# Liver proteome of wild-type female C57BL/6N-background mice (rows 1–256 of 2565)

Whole liver was taken from female wild-type littermates of cis-Apc+/Δ716 Smad4+/- mice, which serve as tumour-free controls in a study of cancer cachexia. The mice were fed freely and the proteins were quantified by isobaric (TMT) labelling.

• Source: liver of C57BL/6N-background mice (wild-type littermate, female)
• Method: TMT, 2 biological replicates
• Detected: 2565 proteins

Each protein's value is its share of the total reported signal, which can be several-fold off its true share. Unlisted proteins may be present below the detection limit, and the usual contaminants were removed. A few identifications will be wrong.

| rank | gene | accession | protein | share (ppm) |
| --- | --- | --- | --- | --- |
| 1 | Cps1 | Q8C196 | Carbamoyl-phosphate synthase [ammonia], mitochondrial | 35000 |
| 2 | Ass1 | P16460 | Argininosuccinate synthase | 8400 |
| 3 | Fabp1 | P12710 | Fatty acid-binding protein, liver | 8000 |
| 4 | Aldh1l1 | Q8R0Y6 | Cytosolic 10-formyltetrahydrofolate dehydrogenase | 7500 |
| 5 | Alb | P07724 | Albumin | 7200 |
| 6 | Aldh1a1 | P24549 | Aldehyde dehydrogenase 1A1 | 6200 |
| 7 | Bhmt | O35490 | Betaine--homocysteine S-methyltransferase 1 | 6200 |
| 8 | Aldh2 | P47738 | Aldehyde dehydrogenase, mitochondrial | 5900 |
| 9 | Cat | P24270 | Catalase | 5600 |
| 10 | Gstm1 | P10649 | Glutathione S-transferase Mu 1 | 5500 |
| 11 | Acaa2 | Q8BWT1 | 3-ketoacyl-CoA thiolase, mitochondrial | 5500 |
| 12 | Adh1 | P00329 | Alcohol dehydrogenase 1 | 5300 |
| 13 | Ahcy | P50247 | Adenosylhomocysteinase | 5300 |
| 14 | Aldob | Q91Y97 | Fructose-bisphosphate aldolase B | 4800 |
| 15 | Pygl | Q9ET01 | Glycogen phosphorylase, liver form | 4800 |
| 16 | Hba | P01942 | Hemoglobin subunit alpha | 4700 |
| 17 | Atp5f1b | P56480 | ATP synthase F(1) complex catalytic subunit beta, mitochondrial | 4700 |
| 18 | Acsl1 | P41216 | Long-chain-fatty-acid--CoA ligase 1 | 4700 |
| 19 | Glud1 | P26443 | Glutamate dehydrogenase 1, mitochondrial | 4600 |
| 20 | Fasn | P19096 | Fatty acid synthase | 4600 |
| 21 | Ca3 | P16015 | Carbonic anhydrase 3 | 4600 |
| 22 | Hpd | P49429 | 4-hydroxyphenylpyruvate dioxygenase | 4600 |
| 23 | Hspd1 | P63038 | 60 kDa heat shock protein, mitochondrial | 4500 |
| 24 | Hbb-b1 | P02088 | Hemoglobin subunit beta-1 | 4500 |
| 25 | P4hb | P09103 | Protein disulfide-isomerase | 4400 |
| 26 | Atp5f1a | Q03265 | ATP synthase F(1) complex subunit alpha, mitochondrial | 4300 |
| 27 | Rgn | Q64374 | Regucalcin | 4300 |
| 28 | Scp2 | P32020 | Sterol carrier protein 2 | 4200 |
| 29 | Otc | P11725 | Ornithine transcarbamylase, mitochondrial | 4200 |
| 30 | Gapdh | P16858 | Glyceraldehyde-3-phosphate dehydrogenase | 4100 |
| 31 | Sardh | Q99LB7 | Sarcosine dehydrogenase, mitochondrial | 4100 |
| 32 | Fbp1 | Q9QXD6 | Fructose-1,6-bisphosphatase 1 | 4100 |
| 33 | Hmgcs2 | P54869 | Hydroxymethylglutaryl-CoA synthase, mitochondrial | 4100 |
| 34 | Akr1c6 | P70694 | Estradiol 17 beta-dehydrogenase 5 | 4000 |
| 35 | Acox1 | Q9R0H0 | Peroxisomal acyl-coenzyme A oxidase 1 | 4000 |
| 36 | Idh1 | O88844 | Isocitrate dehydrogenase [NADP] cytoplasmic | 4000 |
| 37 | Gsta3 | P30115 | Glutathione S-transferase A3 | 3900 |
| 38 | Pc | Q05920 | Pyruvate carboxylase, mitochondrial | 3900 |
| 39 | Aldh6a1 | Q9EQ20 | Methylmalonate-semialdehyde/malonate-semialdehyde dehydrogenase [acylating], mitochondrial | 3800 |
| 40 | Hadha | Q8BMS1 | Trifunctional enzyme subunit alpha, mitochondrial | 3800 |
| 41 | Krt8 | P11679 | Keratin, type II cytoskeletal 8 | 3700 |
| 42 | Asl | Q91YI0 | Argininosuccinate lyase | 3700 |
| 43 | Actb | P60710 | Actin, cytoplasmic 1 | 3600 |
| 44 | Myh9 | Q8VDD5 | Myosin-9 | 3600 |
| 45 | Prdx1 | P35700 | Peroxiredoxin-1 | 3500 |
| 46 | Hspa5 | P20029 | Endoplasmic reticulum chaperone BiP | 3500 |
| 47 | Sord | Q64442 | Sorbitol dehydrogenase | 3500 |
| 48 | Eno1 | P17182 | Alpha-enolase | 3500 |
| 49 | Hspa8 | P63017 | Heat shock cognate 71 kDa protein | 3500 |
| 50 | Hsp90ab1 | P11499 | Heat shock protein HSP 90-beta | 3500 |
| 51 | Eef2 | P58252 | Elongation factor 2 | 3300 |
| 52 | Got2 | P05202 | Aspartate aminotransferase, mitochondrial | 3300 |
| 53 | Hsp90b1 | P08113 | Endoplasmin | 3200 |
| 54 | Ehhadh | Q9DBM2 | Peroxisomal bifunctional enzyme | 3200 |
| 55 | Pgk1 | P09411 | Phosphoglycerate kinase 1 | 3200 |
| 56 | Ces1d | Q8VCT4 | Carboxylesterase 1D | 3200 |
| 57 | Etfa | Q99LC5 | Electron transfer flavoprotein subunit alpha, mitochondrial | 3100 |
| 58 | Cltc | Q68FD5 | Clathrin heavy chain 1 | 3000 |
| 59 | Arg1 | Q61176 | Arginase-1 | 2900 |
| 60 | Eef1a1 | P10126 | Elongation factor 1-alpha 1 | 2900 |
| 61 | Krt18 | P05784 | Keratin, type I cytoskeletal 18 | 2900 |
| 62 | Tf | Q921I1 | Serotransferrin | 2900 |
| 63 | Cyp2e1 | Q05421 | Cytochrome P450 2E1 | 2800 |
| 64 | Acat1 | Q8QZT1 | Acetyl-CoA acetyltransferase, mitochondrial | 2800 |
| 65 | Dmgdh | Q9DBT9 | Dimethylglycine dehydrogenase, mitochondrial | 2800 |
| 66 | Hspa9 | P38647 | Stress-70 protein, mitochondrial | 2800 |
| 67 | Mat1a | Q91X83 | S-adenosylmethionine synthase isoform type-1 | 2800 |
| 68 | Rdh7 | O88451 | Retinol dehydrogenase 7 | 2800 |
| 69 | Calr | P14211 | Calreticulin | 2800 |
| 70 | Uox | P25688 | Uricase | 2700 |
| 71 | Mdh2 | P08249 | Malate dehydrogenase, mitochondrial | 2700 |
| 72 | Mup1 | P11588 | Major urinary protein 1 | 2700 |
| 73 | Oat | P29758 | Ornithine aminotransferase, mitochondrial | 2700 |
| 74 | Hgd | O09173 | Homogentisate 1,2-dioxygenase | 2700 |
| 75 | Aco2 | Q99KI0 | Aconitate hydratase, mitochondrial | 2700 |
| 76 | Vcp | Q01853 | Transitional endoplasmic reticulum ATPase | 2700 |
| 77 | Slc25a5 | P51881 | ADP/ATP translocase 2 | 2600 |
| 78 | Aldh4a1 | Q8CHT0 | Delta-1-pyrroline-5-carboxylate dehydrogenase, mitochondrial | 2600 |
| 79 | Etfb | Q9DCW4 | Electron transfer flavoprotein subunit beta | 2500 |
| 80 | Mdh1 | P14152 | Malate dehydrogenase, cytoplasmic | 2400 |
| 81 | Selenbp1 | P17563 | Methanethiol oxidase | 2400 |
| 82 | Aass | Q99K67 | Alpha-aminoadipic semialdehyde synthase, mitochondrial | 2400 |
| 83 | Ephx2 | P34914 | Bifunctional epoxide hydrolase 2 | 2400 |
| 84 | Aldh7a1 | Q9DBF1 | Alpha-aminoadipic semialdehyde dehydrogenase | 2400 |
| 85 | Mthfd1 | Q922D8 | C-1-tetrahydrofolate synthase, cytoplasmic | 2300 |
| 86 | Por | P37040 | NADPH--cytochrome P450 reductase | 2300 |
| 87 | Rida | P52760 | 2-iminobutanoate/2-iminopropanoate deaminase | 2300 |
| 88 | Slc25a13 | Q9QXX4 | Electrogenic aspartate/glutamate antiporter SLC25A13, mitochondrial | 2300 |
| 89 | Acaa1b | Q8VCH0 | 3-ketoacyl-CoA thiolase B, peroxisomal | 2300 |
| 90 | Pdia3 | P27773 | Protein disulfide-isomerase A3 | 2200 |
| 91 | Acsm1 | Q91VA0 | Acyl-coenzyme A synthetase ACSM1, mitochondrial | 2200 |
| 92 | Prdx6 | O08709 | Peroxiredoxin-6 | 2200 |
| 93 | Tkt | P40142 | Transketolase | 2200 |
| 94 | Gpx1 | P11352 | Glutathione peroxidase 1 | 2200 |
| 95 | Aldh8a1 | Q8BH00 | 2-aminomuconic semialdehyde dehydrogenase | 2200 |
| 96 | Fah | P35505 | Fumarylacetoacetase | 2100 |
| 97 | Aco1 | P28271 | Cytoplasmic aconitate hydratase | 2100 |
| 98 | Cth | Q8VCN5 | Cystathionine gamma-lyase | 2100 |
| 99 | Ldha | P06151 | L-lactate dehydrogenase A chain | 2100 |
| 100 | Haao | Q78JT3 | 3-hydroxyanthranilate 3,4-dioxygenase | 2100 |
| 101 | Mttp | O08601 | Microsomal triglyceride transfer protein large subunit | 2100 |
| 102 | Got1 | P05201 | Aspartate aminotransferase, cytoplasmic | 2000 |
| 103 | Pgm1 | Q9D0F9 | Phosphoglucomutase-1 | 2000 |
| 104 | Gstz1 | Q9WVL0 | Maleylacetoacetate isomerase | 2000 |
| 105 | Glul | P15105 | Glutamine synthetase | 2000 |
| 106 | Tuba1c | P68373 | Tubulin alpha-1C chain | 2000 |
| 107 | Etfdh | Q921G7 | Electron transfer flavoprotein-ubiquinone oxidoreductase, mitochondrial | 2000 |
| 108 | Adk | P55264 | Adenosine kinase | 2000 |
| 109 | Gpd1 | P13707 | Glycerol-3-phosphate dehydrogenase [NAD(+)], cytoplasmic | 2000 |
| 110 | Ugt1a1 | Q63886 | UDP-glucuronosyltransferase 1A1 | 2000 |
| 111 | Actn4 | P57780 | Alpha-actinin-4 | 1900 |
| 112 | Acadvl | P50544 | Very long-chain specific acyl-CoA dehydrogenase, mitochondrial | 1900 |
| 113 | Lap3 | Q9CPY7 | Cytosol aminopeptidase | 1900 |
| 114 | Abcd3 | P55096 | ATP-binding cassette sub-family D member 3 | 1900 |
| 115 | Anxa6 | P14824 | Annexin A6 | 1900 |
| 116 | Fh | P97807 | Fumarate hydratase, mitochondrial | 1900 |
| 117 | Tst | P52196 | Thiosulfate sulfurtransferase | 1900 |
| 118 | Tkfc | Q8VC30 | Triokinase/FMN cyclase | 1900 |
| 119 | Cyp2c40 | P56657 | Cytochrome P450 2C40 | 1900 |
| 120 | Fmo5 | P97872 | Flavin-containing monooxygenase 5 | 1900 |
| 121 | Cyp2c29 | Q64458 | Cytochrome P450 2C29 | 1800 |
| 122 | Rps27a | P62983 | Ubiquitin-ribosomal protein eS31 fusion protein | 1800 |
| 123 | Ftcd | Q91XD4 | Formimidoyltransferase-cyclodeaminase | 1800 |
| 124 | Hspe1 | Q64433 | 10 kDa heat shock protein, mitochondrial | 1800 |
| 125 | Cyp2d26 | Q8CIM7 | Cytochrome P450 2D26 | 1800 |
| 126 | Acsf2 | Q8VCW8 | Medium-chain acyl-CoA ligase ACSF2, mitochondrial | 1800 |
| 127 | Hadh | Q61425 | Hydroxyacyl-coenzyme A dehydrogenase, mitochondrial | 1800 |
| 128 | Pdia4 | P08003 | Protein disulfide-isomerase A4 | 1800 |
| 129 | Sdha | Q8K2B3 | Succinate dehydrogenase [ubiquinone] flavoprotein subunit, mitochondrial | 1800 |
| 130 | Ces1f | Q91WU0 | Carboxylesterase 1F | 1800 |
| 131 | Aldh9a1 | Q9JLJ2 | 4-trimethylaminobutyraldehyde dehydrogenase | 1800 |
| 132 | Inmt | P40936 | Indolethylamine N-methyltransferase | 1800 |
| 133 | C3 | P01027 | Complement C3 | 1800 |
| 134 | Slc27a2 | O35488 | Long-chain fatty acid transport protein 2 | 1800 |
| 135 | Ugp2 | Q91ZJ5 | UTP--glucose-1-phosphate uridylyltransferase | 1800 |
| 136 | Gnmt | Q9QXF8 | Glycine N-methyltransferase | 1700 |
| 137 | Dbi | P31786 | Acyl-CoA-binding protein | 1700 |
| 138 | Ephx1 | Q9D379 | Epoxide hydrolase 1 | 1700 |
| 139 | Pah | P16331 | Phenylalanine-4-hydroxylase | 1700 |
| 140 | Hsd17b4 | P51660 | Peroxisomal multifunctional enzyme type 2 | 1700 |
| 141 | Ugt2b17 | P17717 | UDP-glucuronosyltransferase 2B17 | 1700 |
| 142 | Acadl | P51174 | Long-chain specific acyl-CoA dehydrogenase, mitochondrial | 1700 |
| 143 | Rrbp1 | Q99PL5 | Ribosome-binding protein 1 | 1600 |
| 144 | Tubb5 | P99024 | Tubulin beta-5 chain | 1600 |
| 145 | Uroc1 | Q8VC12 | Urocanate hydratase | 1600 |
| 146 | Echs1 | Q8BH95 | Enoyl-CoA hydratase, mitochondrial | 1600 |
| 147 | Hadhb | Q99JY0 | Trifunctional enzyme subunit beta, mitochondrial | 1600 |
| 148 | Suclg2 | Q9Z2I8 | Succinate--CoA ligase [GDP-forming] subunit beta, mitochondrial | 1600 |
| 149 | Cyp3a11 | Q64459 | Cytochrome P450 3A11 | 1600 |
| 150 | Rpl4 | Q9D8E6 | Large ribosomal subunit protein uL4 | 1600 |
| 151 | Iqgap2 | Q3UQ44 | Ras GTPase-activating-like protein IQGAP2 | 1600 |
| 152 | Cyp2a12 | P56593 | Cytochrome P450 2A12 | 1600 |
| 153 | Tpi1 | P17751 | Triosephosphate isomerase | 1600 |
| 154 | Rack1 | P68040 | Small ribosomal subunit protein RACK1 | 1500 |
| 155 | Bdh1 | Q80XN0 | D-beta-hydroxybutyrate dehydrogenase, mitochondrial | 1500 |
| 156 | Pgrmc1 | O55022 | Membrane-associated progesterone receptor component 1 | 1500 |
| 157 | Cyp2c54 | Q6XVG2 | Cytochrome P450 2C54 | 1500 |
| 158 | Hsp90aa1 | P07901 | Heat shock protein HSP 90-alpha | 1500 |
| 159 | Cyb5r3 | Q9DCN2 | NADH-cytochrome b5 reductase 3 | 1500 |
| 160 | Atp5f1c | Q91VR2 | ATP synthase F(1) complex subunit gamma, mitochondrial | 1500 |
| 161 | Adh5 | P28474 | Alcohol dehydrogenase class-3 | 1500 |
| 162 | Ppia | P17742 | Peptidyl-prolyl cis-trans isomerase A | 1500 |
| 163 | Sec14l2 | Q99J08 | SEC14-like protein 2 | 1500 |
| 164 | Acadm | P45952 | Medium-chain specific acyl-CoA dehydrogenase, mitochondrial | 1500 |
| 165 | Pck1 | Q9Z2V4 | Phosphoenolpyruvate carboxykinase, cytosolic [GTP] | 1500 |
| 166 | Sptan1 | P16546 | Spectrin alpha chain, non-erythrocytic 1 | 1500 |
| 167 | Hal | P35492 | Histidine ammonia-lyase | 1500 |
| 168 | Rps3 | P62908 | Small ribosomal subunit protein uS3 | 1500 |
| 169 | Nnt | Q61941 | NAD(P) transhydrogenase, mitochondrial | 1500 |
| 170 | Sucla2 | Q9Z2I9 | Succinate--CoA ligase [ADP-forming] subunit beta, mitochondrial | 1500 |
| 171 | Mgst1 | Q91VS7 | Microsomal glutathione S-transferase 1 | 1400 |
| 172 | Mtarc2 | Q922Q1 | Mitochondrial amidoxime reducing component 2 | 1400 |
| 173 | Ces3a | Q63880 | Carboxylesterase 3A | 1400 |
| 174 | Hdlbp | Q8VDJ3 | Vigilin | 1400 |
| 175 | H2bc18 | Q64525 | Histone H2B type 2-B | 1400 |
| 176 | Atp5po | Q9DB20 | ATP synthase peripheral stalk subunit OSCP, mitochondrial | 1400 |
| 177 | Maob | Q8BW75 | Amine oxidase [flavin-containing] B | 1400 |
| 178 | Uqcrc2 | Q9DB77 | Cytochrome b-c1 complex subunit 2, mitochondrial | 1400 |
| 179 | Akr1a1 | Q9JII6 | Aldo-keto reductase family 1 member A1 | 1400 |
| 180 | Ppa1 | Q9D819 | Inorganic pyrophosphatase | 1400 |
| 181 | Idh2 | P54071 | Isocitrate dehydrogenase [NADP], mitochondrial | 1400 |
| 182 | Sult1a1 | P52840 | Sulfotransferase 1A1 | 1400 |
| 183 | Aifm1 | Q9Z0X1 | Apoptosis-inducing factor 1, mitochondrial | 1400 |
| 184 | Eci1 | P42125 | Enoyl-CoA delta isomerase 1, mitochondrial | 1400 |
| 185 | Rps2 | P25444 | Small ribosomal subunit protein uS5 | 1300 |
| 186 | Shmt1 | P50431 | Serine hydroxymethyltransferase, cytosolic | 1300 |
| 187 | H4c1 | P62806 | Histone H4 | 1300 |
| 188 | Rpl3 | P27659 | Large ribosomal subunit protein uL3 | 1300 |
| 189 | Gcdh | Q60759 | Glutaryl-CoA dehydrogenase, mitochondrial | 1300 |
| 190 | Dpys | Q9EQF5 | Dihydropyrimidinase | 1300 |
| 191 | Bphl | Q8R164 | Serine hydrolase BPHL | 1300 |
| 192 | Hsd11b1 | P50172 | 11-beta-hydroxysteroid dehydrogenase 1 | 1300 |
| 193 | Uqcrc1 | Q9CZ13 | Cytochrome b-c1 complex subunit 1, mitochondrial | 1300 |
| 194 | Prdx5 | P99029 | Peroxiredoxin-5, mitochondrial | 1300 |
| 195 | Ddt | O35215 | D-dopachrome decarboxylase | 1300 |
| 196 | Atp1a1 | Q8VDN2 | Sodium/potassium-transporting ATPase subunit alpha-1 | 1300 |
| 197 | Gstk1 | Q9DCM2 | Glutathione S-transferase kappa 1 | 1300 |
| 198 | Ak2 | Q9WTP6 | Adenylate kinase 2, mitochondrial | 1300 |
| 199 | Tmt1b | Q9DD20 | Thiol S-methyltransferase TMT1B | 1300 |
| 200 | Gulo | P58710 | L-gulonolactone oxidase | 1300 |
| 201 | Rpn1 | Q91YQ5 | Dolichyl-diphosphooligosaccharide--protein glycosyltransferase subunit 1 | 1200 |
| 202 | Pzp | Q61838 | Pregnancy zone protein | 1200 |
| 203 | Abat | P61922 | 4-aminobutyrate aminotransferase, mitochondrial | 1200 |
| 204 | Snd1 | Q78PY7 | Staphylococcal nuclease domain-containing protein 1 | 1200 |
| 205 | Suclg1 | Q9WUM5 | Succinate--CoA ligase [ADP/GDP-forming] subunit alpha, mitochondrial | 1200 |
| 206 | Cyp2a5 | P20852 | Cytochrome P450 2A5 | 1200 |
| 207 | Eppk1 | Q8R0W0 | Epiplakin | 1200 |
| 208 | Eef1g | Q9D8N0 | Elongation factor 1-gamma | 1200 |
| 209 | Slc27a5 | Q4LDG0 | Long-chain fatty acid transport protein 5 | 1200 |
| 210 | Rpl7 | P14148 | Large ribosomal subunit protein uL30 | 1200 |
| 211 | Aox3 | G3X982 | Aldehyde oxidase 3 | 1200 |
| 212 | Acads | Q07417 | Short-chain specific acyl-CoA dehydrogenase, mitochondrial | 1200 |
| 213 | Slc25a3 | Q8VEM8 | Solute carrier family 25 member 3 | 1200 |
| 214 | Fmo1 | P50285 | Flavin-containing monooxygenase 1 | 1200 |
| 215 | Rdx | P26043 | Radixin | 1200 |
| 216 | Canx | P35564 | Calnexin | 1200 |
| 217 | H3c1 | P68433 | Histone H3.1 | 1200 |
| 218 | Aldh3a2 | P47740 | Aldehyde dehydrogenase family 3 member A2 | 1200 |
| 219 | Aldh1b1 | Q9CZS1 | Aldehyde dehydrogenase X, mitochondrial | 1200 |
| 220 | Q91V76 | Q91V76 | Ester hydrolase C11orf54 homolog | 1200 |
| 221 | Cyp2f2 | P33267 | Cytochrome P450 2F2 | 1200 |
| 222 | Cpt2 | P52825 | Carnitine O-palmitoyltransferase 2, mitochondrial | 1200 |
| 223 | Gdi2 | Q61598 | Rab GDP dissociation inhibitor beta | 1200 |
| 224 | Rps4x | P62702 | Small ribosomal subunit protein eS4 | 1200 |
| 225 | Qdpr | Q8BVI4 | Dihydropteridine reductase | 1200 |
| 226 | Ppib | P24369 | Peptidyl-prolyl cis-trans isomerase B | 1200 |
| 227 | Fga | E9PV24 | Fibrinogen alpha chain | 1200 |
| 228 | Sod2 | P09671 | Superoxide dismutase [Mn], mitochondrial | 1100 |
| 229 | Vdac1 | Q60932 | Non-selective voltage-gated ion channel VDAC1 | 1100 |
| 230 | Glyat | Q91XE0 | Glycine N-acyltransferase | 1100 |
| 231 | Cycs | P62897 | Cytochrome c, somatic | 1100 |
| 232 | Hnrnpa2b1 | O88569 | Heterogeneous nuclear ribonucleoproteins A2/B1 | 1100 |
| 233 | Taldo1 | Q93092 | Transaldolase | 1100 |
| 234 | Pfn1 | P62962 | Profilin-1 | 1100 |
| 235 | Ywhaz | P63101 | 14-3-3 protein zeta/delta | 1100 |
| 236 | Sdhb | Q9CQA3 | Succinate dehydrogenase [ubiquinone] iron-sulfur subunit, mitochondrial | 1100 |
| 237 | Decr1 | Q9CQ62 | 2,4-dienoyl-CoA reductase [(3E)-enoyl-CoA-producing], mitochondrial | 1100 |
| 238 | Hacl1 | Q9QXE0 | 2-hydroxyacyl-CoA lyase 1 | 1100 |
| 239 | Shmt2 | Q9CZN7 | Serine hydroxymethyltransferase, mitochondrial | 1100 |
| 240 | Esd | Q9R0P3 | S-formylglutathione hydrolase | 1100 |
| 241 | Rps3a | P97351 | Small ribosomal subunit protein eS1 | 1100 |
| 242 | Uba1 | Q02053 | Ubiquitin-like modifier-activating enzyme 1 | 1100 |
| 243 | Acad11 | Q80XL6 | Acyl-CoA dehydrogenase family member 11 | 1100 |
| 244 | Acsl5 | Q8JZR0 | Long-chain-fatty-acid--CoA ligase 5 | 1100 |
| 245 | Glo1 | Q9CPU0 | Lactoylglutathione lyase | 1100 |
| 246 | Tgm2 | P21981 | Protein-glutamine gamma-glutamyltransferase 2 | 1100 |
| 247 | Cyp27a1 | Q9DBG1 | Sterol 26-hydroxylase, mitochondrial | 1100 |
| 248 | Dbt | P53395 | Lipoamide acyltransferase component of branched-chain alpha-keto acid dehydrogenase complex, mitochondrial | 1100 |
| 249 | Phb2 | O35129 | Prohibitin-2 | 1100 |
| 250 | Apoa1 | Q00623 | Apolipoprotein A-I | 1100 |
| 251 | Dld | O08749 | Dihydrolipoyl dehydrogenase, mitochondrial | 1100 |
| 252 | Nme2 | Q01768 | Nucleoside diphosphate kinase B | 1100 |
| 253 | Pbld1 | Q9DCG6 | Phenazine biosynthesis-like domain-containing protein 1 | 1100 |
| 254 | Immt | Q8CAQ8 | MICOS complex subunit Mic60 | 1100 |
| 255 | Aadac | Q99PG0 | Arylacetamide deacetylase | 1100 |
| 256 | Gstp1 | P19157 | Glutathione S-transferase P 1 | 1100 |

Urea-cycle enzymes, including carbamoyl-phosphate synthase 1, argininosuccinate synthase and ornithine transcarbamylase, rank near the top, as expected for hepatocyte-rich tissue. Haemoglobin chains come from blood retained in the organ.